**Proteus mirabilis dnaJ – Chaperone protein DnaJ [B4F2V6]**

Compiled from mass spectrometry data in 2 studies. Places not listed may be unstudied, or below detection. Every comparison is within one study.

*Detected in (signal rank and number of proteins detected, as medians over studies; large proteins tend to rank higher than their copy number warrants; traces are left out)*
• cultured cells  rank 290 of 1700 (1 study)
• biofilm (Proteus mirabilis with Escherichia coli)  rank 1000 of 5300 (1 study)
• biofilm (Proteus mirabilis with Escherichia coli with Enterococcus faecalis)  rank 1100 of 5700 (1 study)
• biofilm (Proteus mirabilis with Enterococcus faecalis)  rank 1100 of 5000 (1 study)